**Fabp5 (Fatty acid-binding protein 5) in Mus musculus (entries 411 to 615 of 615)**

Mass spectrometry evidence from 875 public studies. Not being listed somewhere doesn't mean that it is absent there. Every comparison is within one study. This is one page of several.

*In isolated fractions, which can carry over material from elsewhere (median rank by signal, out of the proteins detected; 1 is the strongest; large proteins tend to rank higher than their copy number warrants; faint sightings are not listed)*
small intestinal epithelial cells, membranes [no. 1800 of 6400 (1 study)]

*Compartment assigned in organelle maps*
cytosol [E14TG2a cells, RAW264.7 cells]

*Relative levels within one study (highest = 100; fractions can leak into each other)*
glomerular endothelial cells 100, podocytes 10
brain 100, liver 69, kidney 34
thymus 100, lung 82, spleen 17, kidney 3
late 2-cell embryo 100, 4-cell embryo 92, MII oocytes 92, morula 84, down to blastocyst 49
BV-2 cells 100, cultured microglia 43, microglia 2
brain 100, liver 61, kidney 28
subcutaneous white adipose tissue 100, gonadal adipose tissue 78, stomach 47, lung 46, down to small intestine 4
paw skin 100, dorsal spinal cord 23, sciatic nerve 22, dorsal root ganglion 6
fractions of neural stem cells: cytosol 100, whole 33, nucleus 3
fractions of 4T1 cells: motile vesicles 100, large extracellular vesicles 70, small extracellular vesicles 62, blebbisomes 54, down to 2800 g pellet 35

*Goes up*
low-quality vs standard-quality feeder layer, medium at 16 h [conditioned medium of lethally irradiated mouse 3T3-J2 fibroblast feeder cells]: 1.6× (n=3)
trametinib plus nintedanib (3 days) vs untreated [secreted proteins in concentrated culture supernatant of mouse 9091 pancreatic cancer cells]: 2× (n=3)
trametinib plus nintedanib (7 days) vs untreated [secreted proteins in concentrated culture supernatant of mouse 9091 pancreatic cancer cells]: 1.5× (n=3)
obese vs lean mice, ultracentrifugation-isolated AdEVs [adipocyte-derived extracellular vesicles from epididymal white adipose tissue of male C57BL/6J mice, isolated by ultracentrifugation]: 4.7× (n=4)
day 17 vs day 15 [amniotic fluid of mouse fetuses]: 5.6× (n=3)
day 17 vs day 11 [amniotic fluid of mouse fetuses]: 4.4× (n=3)
high-fat diet vs normal chow diet [aorta arch of adult male Ldlr-/- mice]: 11× (n=5)
angiotensin II infusion vs saline [aorta segments of adult male Apoe-/- mice]: 4× (n=48)
angiotensin II infusion vs saline [aorta segments of adult male Ldlr-/- mice]: 2.2× (n=48)
high-fat diet vs regular chow diet, 3 months [aorta of Ldlr-deficient mice]: 14× (n=4)
high-fat diet vs regular chow diet, 6 months [aorta of Ldlr-deficient mice]: 18× (n=4)
LPS + IL-4 stimulation vs naive [primary B cells from mouse lymph nodes, activated in culture]: 1.8× (n=3)
LPS and IL-4 (24 h) vs naive [CD19+ B cells sorted from lymph nodes of adult C57BL/6 mice]: 4.8× (n=3)
anti-CD40 + IL-4 (40 h) vs naive [B cells purified from lymph nodes of adult C57BL/6 mice]: 5.6× (n=3)
anti-IgM (40 h) vs naive [B cells purified from lymph nodes of adult C57BL/6 mice]: 3.4× (n=3)
anti-IgM + anti-CD40 (40 h) vs naive [B cells purified from lymph nodes of adult C57BL/6 mice]: 5.1× (n=3)
anti-IgM + anti-CD40 + IL-4 (40 h) vs naive [B cells purified from lymph nodes of adult C57BL/6 mice]: 10× (n=3)
anti-IgM + IL-4 (40 h) vs naive [B cells purified from lymph nodes of adult C57BL/6 mice]: 7.4× (n=3)
voluntary wheel running vs sedentary, female mice at ZT4 [biceps femoris muscle of young mice]: 1.7× (n=3)
leukemia with heterozygous mutant IL7R vs control pro/pre-B cells [sorted CD45-intermediate B220-intermediate IgM-negative pro- and pre-B cell precursors from bone marrow of mice]: 3.3× (n=3)
leukemia with homozygous mutant IL7R vs control pro/pre-B cells [sorted CD45-intermediate B220-intermediate IgM-negative pro- and pre-B cell precursors from bone marrow of mice]: 2.4× (n=3)
cold (6 °C) for 24 h vs thermoneutrality (30 °C) [crude mitochondrial fraction from brown adipose tissue of adult mice]: 2.3× (n=3)
cold (6 °C) for 7 days vs thermoneutrality (30 °C) [crude mitochondrial fraction from brown adipose tissue of adult mice]: 2.2× (n=3)
CD3/CD28 stimulation for 48 h vs not stimulated, Foxk1 knockout [CD8+ T cells from wild-type mice]: 4.1× (n=4)
A30P alpha-synuclein transgenic vs wild type, at 18 months of age [cerebrospinal fluid of mice]: 2.9× (n=6)
18 months vs 3 months of age, A30P transgenic [cerebrospinal fluid of mice]: 2.5× (n=6)
neonatal vs normal-hearing adult [cochleae of male BALB/c mice vs cochleae of adult male BALB/c mice]: 2.8× (n=3)
DSS-induced colitis vs healthy control [colon of adult C57BL/6 mice]: 3.5× (n=2)
lysolecithin lesion at 7 dpi vs no injection [corpus callosum of mice]: 1.5× (n=4)
EGF + bFGF vs bFGF alone (10-day culture) [astrocytes cultured from postnatal cerebral cortex of C57BL/6J mice]: 1.8× (n=4)
treated vs untreated [distal colon of mice]: 3× (n=8)
day 3 vs day 0 of reprogramming, wild-type [mouse embryonic fibroblasts and early iPSC colonies during reprogramming with Yamanaka factors]: 4.1× (n=3)
day 3 vs day 0 of reprogramming, CYLD-deficient [mouse embryonic fibroblasts and early iPSC colonies during reprogramming with Yamanaka factors]: 2.8× (n=3)
48 h of epiblast-like cell induction vs untreated [mouse embryonic stem cells (E14TG2a) differentiated towards epiblast-like cells]: 3.8× (n=4)
72 h of epiblast-like cell induction vs untreated [mouse embryonic stem cells (E14TG2a) differentiated towards epiblast-like cells]: 5.7× (n=4)
serum/LIF steady state vs 2iL ground state [mouse E14Tg2a embryonic stem cells]: 7.7× (n=3)
epiblast-like stem cells (72 h) vs 2iL ground state [mouse E14Tg2a embryonic stem cells]: 3.2× (n=3)
2iL to serum/LIF for 3 days vs 2iL [mouse E14Tg2a embryonic stem cells]: 2.1× (n=3)
2iL to serum/LIF for 7 days vs 2iL [mouse E14Tg2a embryonic stem cells]: 4.4× (n=3)
XO vs XX wild type [female 1.8 XX mouse embryonic stem cells]: 2.2× (n=6)
Klhl13 and Dusp9 heterozygous deletion vs XX wild type [female 1.8 XX mouse embryonic stem cells]: 1.7× (n=6)
2i + LIF medium vs serum + LIF medium [46C mouse embryonic stem cells]: 2.1× (n=2)
Lsd1 knockout vs wild type [mouse CCE embryonic stem cells]: 2× (n=4)
epiblast-like cells (48 h differentiation) vs naive embryonic stem cells, both wild type [epiblast-like cells differentiated for 48 h from mouse J1 embryonic stem cells vs naive mouse J1 embryonic stem cells cultured in 2i/LIF]: 3.8× (n=3)
8 weeks high-fat diet vs 8 weeks regular chow [epididymal visceral white adipose tissue of mice]: 1.6× (n=5)
COX10 knockout vs wild type [gastrocnemius muscle of adult male mice]: 2.6× (n=3)
120 h vs 0 h [mouse embryonic stem cell-derived gastruloids]: 1.9× (n=3)
Pam3CSK4 (100 ng/mL, 6 h) vs untreated [immortalized bone-marrow-derived macrophages from mice]: 1.8× (n=3)
Pam3CSK4 priming then transfected Kdo2-lipid A vs untreated [immortalized bone-marrow-derived macrophages from mice]: 1.6× (n=3)
Coxiella burnetii infection vs uninfected [extracellular vesicles from J774 mouse macrophage cultures]: 1.8×
Foxn1 overexpression vs GFP control, both in normoxia [cultured mouse keratinocytes co-cultured with dermal fibroblasts]: 2.8×
Foxn1 overexpression vs GFP control, both in hypoxia [cultured mouse keratinocytes co-cultured with dermal fibroblasts]: 1.6×
unilateral ureteral obstruction vs sham operation [kidney of adult mice]: 3× (n=5)
high-fat diet vs standard diet, in wild-type mice [kidney of adult mice]: 2.1× (n=4)
high-fat diet, L-NAME and chronic hypoxia vs standard chow diet [left ventricle of adult mice]: 2.1× (n=5)
chronic hypoxia added to high-fat diet and L-NAME vs high-fat diet and L-NAME alone [left ventricle of adult mice]: 1.8× (n=5)
postnatal day 1 vs embryonic day 15.5, wild type [whole lenses of postnatal day 1 C57BL/6J mice vs whole lenses of embryonic day 15.5 C57BL/6J mice]: 5.7× (n=3)
postnatal day 30 vs postnatal day 1, wild type [whole lenses of postnatal day 30 C57BL/6J mice vs whole lenses of postnatal day 1 C57BL/6J mice]: 10× (n=3)
DEN-induced tumor vs saline-treated liver [mitochondria isolated from liver of adult C3H/HeJ mice]: 8.9× (n=8)
DEN-induced tumor vs nontumor tissue of DEN-treated mice [mitochondria isolated from liver of adult C3H/HeJ mice]: 7× (n=9)
Apc/Smad4 intestinal cancer cachexia vs wild-type littermates, females [liver of C57BL/6N-background mice]: 2.8× (n=2)
Apc/Smad4 intestinal cancer cachexia vs wild-type littermates, males [liver of C57BL/6N-background mice]: 3× (n=2)
SEKI melanoma xenograft cachexia vs tumour-free controls, females [liver of BALB/c nude mice]: 2.1× (n=2)
SEKI melanoma xenograft cachexia vs tumour-free controls, males [liver of BALB/c nude mice]: 1.7× (n=2)
Fbxl4 knockout vs wild type [liver of 1-year-old mice]: 2× (n=3)
NRF1 knockout vs control [liver of adult C57BL/6 mice]: 4.3× (n=12)
HPRT1 DsiRNA lipid nanoparticles vs no lipid nanoparticles, wild type [liver of mice]: 3.2× (n=3)
hepatocyte Tsc1 knockout vs wild type [livers of adult female mice after 24 h fasting]: 2× (n=4)
C26 tumour-bearing cachexia vs PBS control, both vehicle-treated [liver of adult male CD2F1 mice]: 4.7× (n=4)
Nedd4-2 conditional knockout vs control, both on vehicle food [lungs of adult mice with doxycycline-inducible Nedd4-2 deletion in lung epithelial cells and littermate controls]: 1.8× (n=8)
450 mOsm/l medium vs 350 mOsm/l control, both at 37 °C [quiescent primary lung fibroblasts from mice, grown to confluence in culture]: 2× (n=2)
IL-4 and IL-33 vs untreated [cultured primary mouse mast cells]: 2.8× (n=4)
IgE, IL-4 and IL-33 vs untreated [cultured primary mouse mast cells]: 1.9× (n=4)
day 21 vs day 7 of osteogenic differentiation [matrix vesicles isolated from extracellular matrix of MC3T3-E1 mouse osteoblast cultures]: 1.8× (n=3)
Ndufs4 knockout vs non-targeting control [allograft tumors of mouse melanoma cells grown in C57BL/6 mice]: 1.4× (n=4)
APP NL-G-F knock-in vs wild type, 6 months old [CD11b-positive microglia isolated from cerebrum of mice]: 13× (n=3)
APP NL-G-F knock-in vs wild type, 12 months old [CD11b-positive microglia isolated from cerebrum of mice]: 48× (n=3)
Cln3Δex7/8 homozygous vs control, at 12 months of age [acutely isolated (CD11b MACS) microglia from mice]: 3.5× (n=4)
lean-mouse adipocyte EVs (SEC) vs vehicle [SILAC heavy-labelled mouse MIN6 insulinoma cells]: 1.7× (n=4)
postnatal day 5 vs day 2 [oocytes isolated from mouse ovaries]: 26× (n=6)
postnatal day 10 vs day 5 [oocytes isolated from mouse ovaries]: 1.8× (n=6)
postnatal day 15 vs day 10 [oocytes isolated from mouse ovaries]: 2.2× (n=6)
beta-cell Vps41 knockout vs floxed control [pancreatic islets of female mice]: 2.8× (n=3)
14-week-old vs 4-week-old females [paw skin (dermis and epidermis) of C57BL/6J mice]: 1.6× (n=4)
overfeeding-induced obesity vs ad libitum obesity [conditioned medium from ex vivo cultured perigonadal adipose tissue of adult male C57BL/6J mice]: 1.9× (n=5)
hormone pellet (8 weeks) vs untreated [prostate tissue of mice]: 3.6× (n=7)
treated vs untreated [proximal colon of mice]: 1.7× (n=8)
Mfn2 knockout vs control, at 8 weeks [YFP-high sorted Purkinje neurons of mice]: 2.5× (n=3)
voluntary wheel running vs sedentary, female mice at ZT16 [quadriceps muscle of young mice]: 1.7× (n=3)
IFN-γ and LPS (24 h) vs untreated [mouse RAW264.7 macrophage cell line]: 2.7× (n=3, technical repeats)
repeated LPS stimulation (LPS-tolerant) vs single LPS stimulation [serum-free culture medium (secretome) of mouse RAW264.7 macrophages]: 1.8× (n=4)
Maea conditional knockout (Vav1-Cre) vs wild type [sorted blood reticulocytes of mice]: 1.5× (n=2)
high-fat diet, L-NAME and chronic hypoxia vs standard chow diet [right ventricle of adult mice]: 2.2× (n=4)
chronic hypoxia vs standard chow diet (normoxia) [right ventricle of adult mice]: 1.8× (n=4)
chronic hypoxia added to high-fat diet and L-NAME vs high-fat diet and L-NAME alone [right ventricle of adult mice]: 2.2× (n=5)
round spermatids vs late diplotene spermatocytes [sorted male germ cells from mouse testis]: 2.5× (n=3)
spared nerve injury vs sham surgery, 14 days after [sciatic nerve of 4-week-old male mice]: 1.5× (n=6)
imiquimod with vehicle gel vs vehicle gel only [back skin of adult mice]: 3.6× (n=6)
activated (CD11a-positive) vs control (CD11a-negative) CD4+ T cells, in wild-type mice [flow-sorted splenic CD4+ T cells from Plasmodium chabaudi-infected mice at day 6 of infection]: 2.3× (n=3)
activated (CD11a-positive) vs control (CD11a-negative) CD4+ T cells, in P2rx7 knockout mice [flow-sorted splenic CD4+ T cells from Plasmodium chabaudi-infected mice at day 6 of infection]: 3.1× (n=3)
high-fat diet vs control diet [subcutaneous white adipose tissue of adult male C57BL/6 mice]: 2.8× (n=6)
high-fat diet in low responders vs control diet [subcutaneous white adipose tissue of adult male C57BL/6 mice]: 2.2× (n=5)
cold (5 °C) vs thermoneutral (30 °C), 3 weeks [subcutaneous white adipose tissue of male C57BL/6J mice]: 3.2× (n=5)
smooth muscle-specific LRP1 knockout vs wild type [superior mesenteric artery of 14-week-old mice]: quantified only in LRP1 knockout (n=4)
female vs male, in aged mice [tear fluid of C57BL/6 mice]: 2.4× (n=9)
human aromatase overexpression (AROM+) vs wild type [testis of 11-month-old male mice]: 6.4× (n=3)
Mov10l1 conditional knockout vs littermate control [testes of adult mice]: 2.2× (n=5)
NHWD870 (4 mg/kg, 3 weeks) vs untreated [testis of six-week-old male C57 mice]: 1.4× (n=3)
high-fat diet vs control diet [visceral white adipose tissue of adult male C57BL/6 mice]: 1.8× (n=6)
5% protein vs 20% protein diet, both high-carbohydrate, wild type [white adipose tissue of mice]: 3.2× (n=4)

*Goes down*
Lactobacillus reuteri lysate vs untreated, day 8 of differentiation [3T3-L1 adipocytes differentiated in culture]: 2.2× (n=4)
blastocyst vs full-grown oocyte [blastocysts from C57BL/6J female x PWK/PhJ male mice, cultured in vitro from 8-cell embryos vs full-grown oocytes of C57BL/6J female mice]: 2.3× (n=2)
mTOR inhibitor (5 days) vs normal E4.5 [single pre-implantation mouse embryos]: 1.6× (n=4)
5 days after Trypanosoma brucei brucei infection vs before infection, in haptoglobin-knockout mice [blood plasma of haptoglobin-knockout mice]: 1.7× (n=4)
12 days after Trypanosoma brucei brucei infection vs before infection, in control Black mice [blood plasma of C57BL/6 (Black) mice]: 3.4× (n=3)
4 weeks vs 1 week of age [brain of C57BL/6J mice]: 2.4× (n=9)
3 months vs 1 month old, wild type [crude synaptic vesicle fraction from brains of mice]: 1.7× (n=3)
Zbed6 knockout vs wild type [C2C12 mouse myoblast cells]: 1.9×
CD3/CD28 activation for 24 h vs non-stimulated, empty vector [primary CD4+ T cells from mice transduced with an empty vector]: 1.5× (n=4)
CD3/CD28 activation for 48 h vs non-stimulated, empty vector [primary CD4+ T cells from mice transduced with an empty vector]: 1.6× (n=4)
Beng50 vs untreated, wild-type cells [cultured mouse cells with wild-type ZNG1]: 1.7× (n=4)
ZNG1 mutant vs wild type, both with Beng50 [cultured mouse cells with mutant ZNG1 vs cultured mouse cells with wild-type ZNG1]: 1.8× (n=4)
CYLD-deficient vs wild-type, day 3 of reprogramming [mouse embryonic fibroblasts and early iPSC colonies during reprogramming with Yamanaka factors]: 3.2× (n=3)
CYLD-deficient vs wild-type, day 4 of reprogramming [mouse embryonic fibroblasts and early iPSC colonies during reprogramming with Yamanaka factors]: 2.9× (n=3)
Clpp knockout plus Lonp1 knockdown vs control [immortalized mouse embryonic fibroblasts]: 1.7× (n=3)
Lonp1 siRNA knockdown vs non-targeting siRNA, both in Clpp knockout cells [immortalized mouse embryonic fibroblasts]: 1.5× (n=3)
wild-type LSD1 rescue vs Lsd1 knockout [mouse CCE embryonic stem cells]: 2.1× (n=4)
catalytic-mutant LSD1 (A540E/K662A) rescue vs Lsd1 knockout [mouse CCE embryonic stem cells]: 1.8× (n=4)
Elp3 knockout vs control, both with 50 nM rapamycin [mouse EPP2 pancreatic cancer cells with doxycycline-induced Cas9]: 1.6× (n=5)
Rbm20-R636Q homozygous (DCM) vs wild type, both given PBS [hearts of mice]: 1.4× (n=4)
day 4 neutrophils vs day 0 progenitors, control cells [neutrophils differentiated from mouse Hoxb8 cells for 4 days vs mouse Hoxb8 cell-derived progenitors, before differentiation]: 3.6× (n=3)
differentiated enterocyte-like state (Wnt inhibition with IWP-2) vs crypt-like state (Wnt stimulation with CHIR99021) [mini-gut organoids grown from mouse Lgr5+ intestinal stem cells in Matrigel]: 1.8× (n=3)
differentiated (Wnt inhibition, IWP-2) vs crypt-like (Wnt stimulation, CHIR99021) [mini-gut organoids grown in Matrigel from mouse Lgr5+ intestinal stem cells]: 1.8× (n=3)
4 weeks vs 1 week of age [kidney of C57BL/6J mice]: 1.8× (n=10)
Slc6a6 (TauT) knockout vs wild type [Lin-negative leukemia stem cells sorted from spleens of leukemic mice]: 2.1× (n=5)
CDAHFD vs regular chow [liver of mice]: 2.4× (n=6)
high-fat diet vs chow diet, both vehicle-treated [liver tissue of adult male C57BL/6N mice on a high-fat diet vs liver tissue of adult male C57BL/6N mice on a chow diet]: 5.5× (n=3)
high-fat diet vs chow diet, both vehicle-treated [ultrapure mitochondria isolated from liver of adult male C57BL/6N mice on a high-fat diet vs ultrapure mitochondria isolated from liver of adult male C57BL/6N mice on a chow diet]: 7.5× (n=3)
4 weeks vs 1 week of age [liver of C57BL/6J mice]: 14× (n=10)
cold (5 °C) vs thermoneutral (30 °C), 3 weeks [liver of male C57BL/6J mice]: 6× (n=8)
arachidonic acid-rich ARASCO oil diet vs standard HFFC diet, in Faah S268D knock-in mice [liver of adult mice fed a high-fat, high-fructose, high-cholesterol (HFFC) diet]: 2× (n=7)
long-acting glucagon analogue vs vehicle, chow diet [liver of mice]: 2.2× (n=4)
high-fat diet vs low-fat diet [liver of mice]: 7.9× (n=5)
high-fat diet vs normal chow diet [liver of mice]: 2.1× (n=8)
32 °C vs 37 °C, both in 350 mOsm/l medium [quiescent primary lung fibroblasts from mice, grown to confluence in culture]: 2.1× (n=2)
Ba-EVs (periodontitis model) vs control EVs [extracellular vesicles from mouse macrophage cultures]: 1.9× (n=3)
osmotic stress (sucrose 450 mosm/L, 24 h) vs control medium, both Bpgm knockdown [mouse embryonic fibroblast (MEF) cells]: 1.8× (n=5)
Mettl9 knockout vs wild type [neural stem cells differentiated in culture from mouse E14 embryonic stem cells]: 2.3× (n=3)
24 h 2D culture of primary hepatocytes vs whole liver [primary hepatocytes isolated from liver of adult male C57BL/6NTac mice and 2D-cultured vs liver of adult male C57BL/6NTac mice]: 2.8× (n=8)
iRhom1 knockout vs wild type [secretome of primary mouse neurons in culture]: 1.7× (n=6)
Ube2h conditional knockout vs wild type [sorted blood reticulocytes of mice]: 1.6× (n=3)
zygotene vs leptotene spermatocytes [sorted male germ cells from mouse testis]: 1.5× (n=3)
early pachytene vs zygotene spermatocytes [sorted male germ cells from mouse testis]: 1.9× (n=3)
4 weeks vs 1 week of age [spleen of C57BL/6J mice]: 1.6× (n=10)
R6/2 vs non-carrier, both with astrocyte-targeted ZFP [striatum of mice]: 2× (n=3)
glutamatergic neuron-specific Fbxo7 knockout vs wild type [synaptic membrane fraction from striatum of mice]: 3.8× (n=3)

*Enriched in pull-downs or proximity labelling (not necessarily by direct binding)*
doxycycline-induced V2 complementation vs no doxycycline [BiCAP GFP-trap pull-downs of FAM134B1-Venus fragment complexes from C2C12 myotubes]: 4.4× (n=4)
FAM134B1/FAM134B2 complex pull-down vs uninduced control [BiCAP GFP-trap pull-downs of FAM134B1-Venus fragment complexes from C2C12 myotubes]: 2.5× (n=4)
TurboID pull-down vs general negative control [TurboID streptavidin pull-downs from mouse embryonic fibroblast cells]: 2.3× (n=5)
anti-ARGLU1 pull-down vs IgG, both vehicle-treated [RIME antibody pull-downs from mouse Neuro-2a cells]: 2.7× (n=2)
poly(A:U) vs poly(U) [nucleic acid affinity pull-downs from lysates of mouse RAW 264.7 macrophages]: 2.9× (n=4)

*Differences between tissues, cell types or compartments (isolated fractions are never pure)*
MoVes vs small EVs [extracellular vesicles from mouse 4T1 breast cancer cells]: 1.8× higher (n=3)
brain capillary fraction vs whole brain lysate [Mus musculus]: 7.9× lower (n=4)
isolated brain endothelial cells vs full brain tissue [Mus musculus]: 5.3× lower (n=4)
cTECs vs mTECs [Mus musculus]: 1.9× higher (n=3)
distal vs proximal colon epithelium [Mus musculus]: 1.6× lower (n=4)
dorsal spinal cord vs dorsal root ganglia [Mus musculus]: 3.8× higher (n=6)
nuclear extract vs cytosolic fraction [fractions of E14 mouse embryonic stem cells]: 6.7× lower (n=2)
BFP-positive vs reporter-negative cells [FACS-sorted cells from mouse embryonic stem cell-derived gastruloids]: 3.6× lower (n=3)
GFP-positive vs reporter-negative cells [FACS-sorted cells from mouse embryonic stem cell-derived gastruloids]: 1.7× lower (n=3)
RFP-positive vs reporter-negative cells [FACS-sorted cells from mouse embryonic stem cell-derived gastruloids]: 2.4× lower (n=3)
kidney vs brain [Mus musculus]: 3× lower (n=2)
kidney vs brain [Mus musculus]: 3.6× lower (n=2)
kidney vs liver, ZT4 [Mus musculus nuclear extract]: 4.6× lower (n=3)
kidney vs liver, ZT7 [Mus musculus nuclear extract]: 3.6× lower (n=3)
kidney vs liver, ZT10 [Mus musculus nuclear extract]: 12× lower (n=3)
Lgr5-high cells vs Lgr5-low cells [Mus musculus]: 1.7× lower (n=12)
lobule layer 8 vs lobule layer 1 [hepatocytes sorted by CD73 and E-cadherin from mouse liver]: 1.8× higher (n=5)
liver vs kidney [Mus musculus]: 1.7× higher (n=4)
liver vs brain [Mus musculus]: 1.5× lower (n=2)
liver vs brain [Mus musculus]: 1.7× lower (n=2)
lung vs kidney [Mus musculus]: 21× higher (n=3)
lung vs liver, ZT7 [Mus musculus nuclear extract]: 1.5× higher (n=3)
mesangial cells vs endothelial cells [Mus musculus]: quantified only in endothelial (n=5)
nucleus vs whole cell input [mouse neural stem cells]: 10× lower (n=4)
nucleus vs cytosol [mouse neural stem cells]: 31× lower (n=4)
sorted mast cells vs total peritoneal exudate cells [Mus musculus]: 2.7× lower (n=6)
pDC vs cDC2 [Mus musculus]: 1.7× lower (n=4)
podocytes vs endothelial cells [Mus musculus]: 5.8× lower (n=5)
preCFU-E vs preMegE, both wild type [Mus musculus]: 1.9× lower (n=3)
epithelial cell-enriched fraction vs whole jejunum tissue [Mus musculus]: 1.8× lower (n=9)
thymus vs spleen [Mus musculus]: 4.8× higher (n=3)

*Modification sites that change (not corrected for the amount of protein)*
S3 phosphorylation (Q05816): long-acting glucagon analogue vs vehicle, chow diet [liver of mice]: 3.2× lower (n=4)